Title: FA 22:3

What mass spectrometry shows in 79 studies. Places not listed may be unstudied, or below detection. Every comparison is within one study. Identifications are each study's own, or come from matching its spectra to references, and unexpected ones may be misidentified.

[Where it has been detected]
  blood plasma (Homo sapiens) | 14 studies
  blood serum (Homo sapiens) | 9 studies
  blood plasma (Mus musculus) | 6 studies
  blood serum (Mus musculus) | 6 studies
  kidney (Mus musculus) | 3 studies
  retina (Mus musculus) | 3 studies
  liver (Mus musculus) | 3 studies
  cerebral cortex (Mus musculus) | 3 studies
  Huh-7 Lok cells (Homo sapiens) | 2 studies
  urine (Homo sapiens) | 2 studies
  feces (Mus musculus) | 2 studies
  sciatic nerve (Mus musculus) | 2 studies
  skeletal muscle (Mus musculus) | 2 studies
  basal ganglia (Mus musculus) | 2 studies
  cerebellum (Mus musculus) | 2 studies
  hippocampus (Mus musculus) | 2 studies
  hypothalamus (Mus musculus) | 2 studies
  medulla (Mus musculus) | 2 studies
  midbrain (Mus musculus) | 2 studies
  olfactory bulb (Mus musculus) | 2 studies
  pons (Mus musculus) | 2 studies
  thalamus (Mus musculus) | 2 studies
  blood plasma (Rattus norvegicus) | 2 studies
  eggs (Aedes albopictus) | 1 study
  skeletal muscle (Bos taurus) | 1 study
  whole body (Haemonchus contortus) | 1 study
  scalp (Homo sapiens) | 1 study
  white adipose tissue (Homo sapiens) | 1 study
  Huh7 cells (Homo sapiens) | 1 study
  GSC 8-11 cells (Homo sapiens) | 1 study
  pancreatic cyst fluid (Homo sapiens) | 1 study
  skeletal muscle (Homo sapiens) | 1 study
  muscle (Homo sapiens) | 1 study
  iPSC-derived cardiomyocytes (Homo sapiens) | 1 study
  liver (Homo sapiens) | 1 study
  hepatocytes (Homo sapiens) | 1 study
  umbilical cord blood plasma (Homo sapiens) | 1 study
  cord blood plasma (Homo sapiens) | 1 study
  fallopian tube epithelial cells (Homo sapiens) | 1 study
  ovarian cancer cells (Homo sapiens) | 1 study
  A549 cells (Homo sapiens) | 1 study
  A549 cells (Homo sapiens with Rickettsia parkeri) | 1 study
  feces (Homo sapiens) | 1 study
  amniotic fluid (Homo sapiens) | 1 study
  brain (Mesocricetus auratus) | 1 study
  adrenal gland (Mus musculus) | 1 study
  brain (Mus musculus) | 1 study
  brown adipose tissue (Mus musculus) | 1 study
  small intestine (Mus musculus) | 1 study
  testis (Mus musculus) | 1 study
  white adipose tissue (Mus musculus) | 1 study
  dorsal root ganglion (Mus musculus) | 1 study
  epididymal adipose tissue (Mus musculus) | 1 study
  lung (Mus musculus) | 1 study
  blood plasma (Mus musculus with Plasmodium chabaudi) | 1 study
  lung airways (Mus musculus) | 1 study
  heart (Mus musculus) | 1 study
  proximal small intestine contents (Mus musculus) | 1 study
  mid small intestine contents (Mus musculus) | 1 study
  distal small intestine contents (Mus musculus) | 1 study
  extensor digitorum longus muscle (Mus musculus) | 1 study
  soleus muscle (Mus musculus) | 1 study
  CD8+ T cells (Mus musculus) | 1 study
  distal colon (Rattus norvegicus) | 1 study
  colon (Rattus norvegicus) | 1 study
  intestinal neoplasm (Rattus norvegicus) | 1 study
  right ventricle (Rattus norvegicus) | 1 study
  hippocampus (Rattus norvegicus) | 1 study
  lung (Rattus norvegicus) | 1 study
  liver (Rattus norvegicus) | 1 study
  brown adipose tissue (Rattus norvegicus) | 1 study
  white adipose tissue (Rattus norvegicus) | 1 study
  kidney (Rattus norvegicus) | 1 study
  heart (Rattus norvegicus) | 1 study

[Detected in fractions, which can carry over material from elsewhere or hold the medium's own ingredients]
  gastrocnemius muscle, mitochondria (Rattus norvegicus) | 1 study

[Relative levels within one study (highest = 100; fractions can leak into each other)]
  Mus musculus: hypothalamus 100, olfactory bulb 92, midbrain 78, thalamus 74, down to cerebellum 25

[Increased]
  blood plasma of obese adults vs blood plasma of lean adults without neuropathy | obesity without neuropathy vs lean controls | 1.6-fold (n=43)
  blood plasma of healthy adults with overweight or obesity | high-dose glucagon vs placebo, both at 71 h of infusion | 1.6-fold (n=10)
  plasma of pregnant women | delivery vs first trimester | 1.6-fold (n=44)
  serum of patients with multiple sclerosis | secondary progressive MS vs benign MS | 1.6-fold (n=13)
  serum of male student race-walking athletes | immediately after race walk vs before race walk | 2.2-fold (n=19)
  serum of female C57BL/6J mice bearing subcutaneous tumors | low-fiber purified diet vs chow, both with anti-PD-1 | 2.7-fold (n=8)
  serum of male C57BL/6 STAM-model mice at 7 weeks of age | STZ plus high-fat diet (STAM) vs control at 7 weeks of age | 1.7-fold (n=5)
  serum of 6-week-old female CB-17 SCID mice | high-fat diet vs normal diet | 2.5-fold (n=5)
  activated splenic naive CD8+ T cells from male C57BL/6J mice, cultured with anti-CD3, anti-CD28 and IL-2 for 24 h | G6pd knockout vs G6pd control | 2.1-fold (n=3)
  colon of rats | AOM vs control | 1.8-fold (n=3)
  cultured primary human hepatocytes | fatty acid-enriched medium vs untreated | 3.6-fold (n=4)
  lung tissue of adult male C57BL/6J mice | ozone vs air, both on control water | 1.5-fold (n=8)
  thioglycollate-elicited peritoneal macrophages of male mice | Ldlr knockout vs wild type, both on normal diet | 1.8-fold (n=9)

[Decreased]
  blood plasma of healthy adults with overweight or obesity | high-dose glucagon infusion 4 h vs before infusion | 2.2-fold (n=10)
  blood plasma of male F344 Pirc rats | EPA-FFA vs control diet | 3.7-fold (n=7)
  blood plasma of male F344 Pirc rats | low-dose TP-252 vs control diet | 3.7-fold (n=7)
  blood plasma of male F344 Pirc rats | high-dose TP-252 plus naproxen vs control diet | 3.7-fold (n=7)
  serum of 250-day-old female mice | high fat diet vs control diet, in wild-type mice | 1.7-fold (n=6)
  brain of 8-10 week old male C57BL/6J mice | Fads2 knockout vs wild type | 5.4-fold (n=3)
  brown adipose tissue of 8-10 week old male C57BL/6J mice | Fads2 knockout vs wild type | 3.8-fold (n=3)
  cerebellum of male and female C57BL/6NCrl mice | 16 weeks vs 3 weeks old | 6.5-fold (n=16)
  colon of rats | fish oil vs control | 4.2-fold (n=3)
  colon of rats | fish oil vs no fish oil, both with AOM | 3.6-fold (n=3)
  tumor-adjacent normal colon of male F344 Pirc rats | EPA-FFA vs control diet | 2.8-fold (n=7)
  tumor-adjacent normal colon of male F344 Pirc rats | low-dose TP-252 vs control diet | 1.9-fold (n=7)
  tumor-adjacent normal colon of male F344 Pirc rats | high-dose TP-252 vs control diet | 3.3-fold (n=7)
  distal colon of rats | fish oil vs no fish oil, without tumor | 3.4-fold (n=3)
  distal colon of rats | fish oil vs no fish oil, with tumor | 2.7-fold (n=3)
  luminal contents of the distal small intestine of C57BL/6 mice | amoxicillin vs vehicle | 2-fold (n=6)
  dorsal root ganglia of male C57BL/6 mice | high-fat diet vs control diet, at 16 weeks | 1.7-fold (n=10)
  human feces | Crohn's disease vs healthy controls | 3.7-fold (n=27)
  feces of female C57BL/6J mice bearing subcutaneous tumors | high-cellulose purified diet with 8% inulin vs low-fiber purified diet, both with anti-PD-1 | 2.9-fold (n=6)
  kidney of 8-10 week old male C57BL/6J mice | Fads2 knockout vs wild type | 2.1-fold (n=3)
  testis of 8-10 week old male C57BL/6J mice | Fads2 knockout vs wild type | 3.9-fold (n=3)

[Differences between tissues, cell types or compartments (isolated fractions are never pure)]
  Mus musculus | cerebellum vs cerebral cortex, both 16 weeks old | 8.7-fold lower (n=16)
  brain regions of 92-week-old wild-type C57BL/6N mice | cerebellum vs cerebral cortex | 2.8-fold lower (n=16)
  Homo sapiens | cord blood vs first trimester maternal plasma | 5.7-fold higher (n=44)